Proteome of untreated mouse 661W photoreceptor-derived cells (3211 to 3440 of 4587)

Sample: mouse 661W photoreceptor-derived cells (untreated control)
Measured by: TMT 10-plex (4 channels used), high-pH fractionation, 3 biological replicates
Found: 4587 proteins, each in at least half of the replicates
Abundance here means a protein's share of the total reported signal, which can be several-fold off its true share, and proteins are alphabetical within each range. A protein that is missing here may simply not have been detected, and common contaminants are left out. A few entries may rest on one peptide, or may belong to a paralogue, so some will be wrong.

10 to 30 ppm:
Aars2 – Alanine--tRNA ligase, mitochondrial
Abcd3 – ATP-binding cassette sub-family D member 3
Abhd16a – Phosphatidylserine lipase ABHD16A
Adpgk – ADP-dependent glucokinase
Agpat3 – 1-acyl-sn-glycerol-3-phosphate acyltransferase gamma
Aktip – AKT-interacting protein
Aldh3b1 – Aldehyde dehydrogenase family 3 member B1
Ap3s1 – AP-3 complex subunit sigma-1
Ascc1 – Activating signal cointegrator 1 complex subunit 1
Atg2a – Autophagy-related protein 2 homolog A
Atpaf2 – ATP synthase mitochondrial F1 complex assembly factor 2
Babam1 – BRISC and BRCA1-A complex member 1
Bloc1s5 – Biogenesis of lysosome-related organelles complex 1 subunit 5
Bmp2k – BMP-2-inducible protein kinase
Bod1l – Biorientation of chromosomes in cell division protein 1-like 1
Bphl – Serine hydrolase BPHL
Bysl – Bystin
Cant1 – Soluble calcium-activated nucleotidase 1
Carmil1 – F-actin-uncapping protein LRRC16A
Cbx1 – Chromobox protein homolog 1
Ciao2b – Cytosolic iron-sulfur assembly component 2B
Cnot8 – CCR4-NOT transcription complex subunit 8
Col4a6 – Collagen, type IV, alpha 6
Commd2 – COMM domain-containing protein 2
Commd4 – COMM domain-containing protein 4
Commd9 – COMM domain-containing protein 9
Cpsf2 – Cleavage and polyadenylation specificity factor subunit 2
Crlf1 – Cytokine receptor-like factor 1
Ctnnbip1 – Beta-catenin-interacting protein 1
Ctu2 – Cytoplasmic tRNA 2-thiolation protein 2
D2hgdh – D-2-hydroxyglutarate dehydrogenase, mitochondrial
Dab2ip – Disabled homolog 2-interacting protein
Dcaf1 – DDB1- and CUL4-associated factor 1
Dctpp1 – dCTP pyrophosphatase 1
Dhrs1 – Dehydrogenase/reductase SDR family member 1
Dhrs7b – Dehydrogenase/reductase SDR family member 7B
Dnaja3 – DnaJ homolog subfamily A member 3, mitochondrial
Dock4 – Dedicator of cytokinesis protein 4
Dock9 – Dedicator of cytokinesis protein 9
Dop1b – Protein DOP1B
Dync2h1 – Cytoplasmic dynein 2 heavy chain 1
Eef1akmt2 – EEF1A lysine methyltransferase 2
Eif2b2 – Translation initiation factor eIF2B subunit beta
Elp5 – Elongator complex protein 5
Epb41 – Protein 4.1
Ephb3 – Ephrin type-B receptor 3
Exosc2 – Exosome complex component RRP4
Exosc8 – Exosome complex component RRP43
Fads3 – Fatty acid desaturase 3
Far1 – Fatty acyl-CoA reductase 1
Fbxl20 – F-box/LRR-repeat protein 20
Fbxo6 – F-box only protein 6
Flot2 – Flotillin-2
Frmd8 – FERM domain-containing protein 8
Gcdh – Glutaryl-CoA dehydrogenase, mitochondrial
Gins2 – DNA replication complex GINS protein PSF2
Gm20547 – Complement C2
Gmip – GEM-interacting protein
Golph3l – Golgi phosphoprotein 3-like
Gpatch11 – G patch domain-containing protein 11
Gpatch8 – G patch domain-containing protein 8
Gpkow – G-patch domain and KOW motifs-containing protein
Gsk3a – Glycogen synthase kinase-3 alpha
Gsta1 – Glutathione S-transferase A1
Gtf3c4 – General transcription factor 3C polypeptide 4
Hacd3 – Very-long-chain (3R)-3-hydroxyacyl-CoA dehydratase 3
Haus4 – HAUS augmin-like complex subunit 4
Hdac8 – Histone deacetylase 8
Hectd4 – HECT domain E3 ubiquitin protein ligase 4
Hsdl1 – Inactive hydroxysteroid dehydrogenase-like protein 1
Htt – Huntingtin
Hykk – Hydroxylysine kinase
Ifit2 – Ifit2 protein
Irf2bp1 – Interferon regulatory factor 2-binding protein 1
Jak1 – Tyrosine-protein kinase
Jpt2 – Jupiter microtubule associated homolog 2
Kct2 – Keratinocyte-associated transmembrane protein 2
Lamtor1 – Ragulator complex protein LAMTOR1
Lamtor2 – Ragulator complex protein LAMTOR2
Larp4b – La-related protein 4B
Lcmt1 – Leucine carboxyl methyltransferase 1
Ldb1 – LIM domain-binding protein 1
Lgals9 – Galectin-9
Lrp6 – Low-density lipoprotein receptor-related protein 6
Lsm5 – U6 snRNA-associated Sm-like protein LSm5
Lyrm4 – LYR motif-containing protein 4
Maea – E3 ubiquitin-protein transferase MAEA
Maged2 – Maged2 protein
Magt1 – Dolichyl-diphosphooligosaccharide--protein glycosyltransferase subunit MAGT1
Map7d1 – MAP7 domain-containing protein 1
Mapk8ip3 – C-Jun-amino-terminal kinase-interacting protein 3
Mapk9 – Mitogen-activated protein kinase 9
Mettl16 – RNA N(6)-adenosine-methyltransferase METTL16
Mfn2 – Mitofusin-2
Micu2 – Calcium uptake protein 2, mitochondrial
Mix23 – Protein MIX23
Mrpl15 – Large ribosomal subunit protein uL15m
Mrpl24 – Large ribosomal subunit protein uL24m
Mrpl44 – Large ribosomal subunit protein mL44
Mrps18b – Small ribosomal subunit protein mS40
Mrps33 – Small ribosomal subunit protein mS33
Mtm1 – Myotubularin
Mtmr1 – Phosphatidylinositol-3-phosphate phosphatase MTMR1
Mtmr2 – Phosphatidylinositol-3,5-bisphosphate 3-phosphatase MTMR2
Mtmr3 – Phosphatidylinositol-3,5-bisphosphate 3-phosphatase MTMR3
Mvb12a – Multivesicular body subunit 12A
Myadm – Myeloid-associated differentiation marker
Myh14 – Myosin-14
Myo5a – Unconventional myosin-Va
Nacc1 – Nucleus accumbens-associated protein 1
Natd1 – Protein NATD1
Ndc80 – Kinetochore protein NDC80 homolog
Ndufab1 – Acyl carrier protein, mitochondrial
Nedd1 – Protein NEDD1
Nfib – Nuclear factor 1 B-type
Nfic – Nuclear factor 1
Nid1 – Nidogen-1
Nipsnap1 – Protein NipSnap homolog 1
Nle1 – Notchless protein homolog 1
Nqo2 – Ribosyldihydronicotinamide dehydrogenase [quinone]
Nsun6 – tRNA (cytosine(72)-C(5))-methyltransferase NSUN6
Nt5dc2 – 5'-nucleotidase domain-containing 2
Numbl – Numb-like protein
Opa3 – Optic atrophy 3 protein homolog
Osbpl2 – Oxysterol-binding protein-related protein 2
Otud4 – OTU domain-containing protein 4
P3h4 – Endoplasmic reticulum protein SC65
Pals1 – Protein PALS1
Paox – Peroxisomal N(1)-acetyl-spermine/spermidine oxidase
Parp9 – Protein mono-ADP-ribosyltransferase PARP9
Pars2 – Probable proline--tRNA ligase, mitochondrial
Pcdh7 – Protocadherin 7
Pdp1 – [Pyruvate dehydrogenase [acetyl-transferring]]-phosphatase 1, mitochondrial
Pdpk1 – 3-phosphoinositide-dependent protein kinase 1
Piezo1 – Piezo-type mechanosensitive ion channel component 1
Pik3ca – Phosphatidylinositol 4,5-bisphosphate 3-kinase catalytic subunit alpha isoform
Pik3r2 – Phosphatidylinositol 3-kinase regulatory subunit beta
Pithd1 – PITH domain-containing protein 1
Pkd2 – Polycystin-2
Plcl1 – Inactive phospholipase C-like protein 1
Plekhh2 – Pleckstrin homology domain-containing family H member 2
Plekhm2 – Pleckstrin homology domain-containing family M member 2
Podxl – Podocalyxin
Ppp1r18 – Phostensin
Ppp1r9b – Neurabin-2
Ppp3cb – Serine/threonine-protein phosphatase 2B catalytic subunit beta isoform
Prkd3 – Serine/threonine-protein kinase D3
Psmb10 – Proteasome subunit beta type-10
Ptn – Pleiotrophin
Ptprs – Receptor-type tyrosine-protein phosphatase S
Q91WE4 – UPF0729 protein C18orf32 homolog
R3hdm1 – R3H domain-containing 1
Rab39b – Ras-related protein Rab-39B
Rab3d – Ras-related protein Rab-3D
Rab5a – Ras-related protein Rab-5A
Ranbp9 – Ran-binding protein 9
Rap2b – Ras-related protein Rap-2b
Rbm26 – RNA-binding protein 26
Rbmx – RNA-binding motif protein, X chromosome
Rdh11 – Retinol dehydrogenase 11
Reps1 – RalBP1-associated Eps domain-containing protein 1
Rfc1 – Replication factor C subunit 1
Rfx1 – MHC class II regulatory factor RFX1
Rhbdf1 – Inactive rhomboid protein 1
Rnf25 – E3 ubiquitin-protein ligase RNF25
Rnps1 – RNA-binding protein with serine-rich domain 1
Rras – Ras-related protein R-Ras
Rrp1 – Ribosomal RNA processing protein 1 homolog A
Sap30bp – SAP30-binding protein
Sdc1 – Syndecan-1
Sec11a – Signal peptidase complex catalytic subunit SEC11A
Sec61a2 – Protein transport protein Sec61 subunit alpha isoform 2
Selenot – Thioredoxin reductase-like selenoprotein T
Serhl – Serine hydrolase-like protein
Shcbp1 – SHC SH2 domain-binding protein 1
Shoc2 – Leucine-rich repeat protein SHOC-2
Slc12a2 – Solute carrier family 12 member 2
Slc27a1 – Long-chain fatty acid transport protein 1
Slc33a1 – Acetyl-coenzyme A transporter 1
Slc49a4 – Solute carrier family 49 member 4
Slc9a1 – Sodium/hydrogen exchanger 1
Slmap – Sarcolemmal membrane-associated protein
Smap2 – Stromal membrane-associated protein 2
Snw1 – SNW domain-containing protein 1
Sqle – Squalene monooxygenase
Sra1 – Steroid receptor RNA activator 1
Ssbp1 – Single-stranded DNA binding protein 1
Stard4 – StAR-related lipid transfer protein 4
Stx18 – Syntaxin-18
Suox – Sulfite oxidase, mitochondrial
Supv3l1 – ATP-dependent RNA helicase SUPV3L1, mitochondrial
Tango2 – Transport and Golgi organization 2 homolog
Tbl1x – F-box-like/WD repeat-containing protein TBL1X
Tcirg1 – V-type proton ATPase subunit a
Tdrd7 – Tudor domain-containing protein 7
Tk1 – Thymidine kinase, cytosolic
Tlnrd1 – Talin rod domain-containing protein 1
Tmf1 – TATA element modulatory factor
Tomm20 – Mitochondrial import receptor subunit TOM20 homolog
Tor1aip2 – Torsin-1A-interacting protein 2
Tra2b – Transformer-2 protein homolog beta
Trappc8 – Trafficking protein particle complex 8
Trappc9 – Trafficking protein particle complex subunit 9
Trim24 – Transcription intermediary factor 1-alpha
Trio – Triple functional domain protein
Trmt6 – tRNA (adenine(58)-N(1))-methyltransferase non-catalytic subunit TRM6
Ttc13 – Tetratricopeptide repeat domain 13
Tulp3 – Tubby-related protein 3
Ube2b – Ubiquitin-conjugating enzyme E2 B
Ube2j1 – Ubiquitin-conjugating enzyme E2 J1
Ubxn6 – UBX domain-containing protein 6
Uqcc2 – Ubiquinol-cytochrome c reductase complex assembly factor 2
Uqcrb – Cytochrome b-c1 complex subunit 7
Uqcrfs1 – Cytochrome b-c1 complex subunit Rieske, mitochondrial
Uqcrh – Cytochrome b-c1 complex subunit 6, mitochondrial
Vamp5 – Vesicle-associated membrane protein 5
Vma21 – Vacuolar ATPase assembly integral membrane protein Vma21
Vps33a – Vacuolar protein sorting-associated protein 33A
Vps33b – Vacuolar protein sorting-associated protein 33B
Vps37a – Vacuolar protein sorting-associated protein 37A
Vps39 – Vam6/Vps39-like protein
Vps45 – Vacuolar protein sorting-associated protein 45
Wdr81 – WD repeat-containing protein 81
Yap1 – Transcriptional coactivator YAP1
Yif1b – Protein YIF1B
Zc2hc1a – Zinc finger C2HC domain-containing protein 1A
Zc3hc1 – Zinc finger C3HC-type protein 1
Zfyve26 – Zinc finger FYVE domain-containing protein 26
Znf207 – BUB3-interacting and GLEBS motif-containing protein ZNF207
Znf598 – E3 ubiquitin-protein ligase ZNF598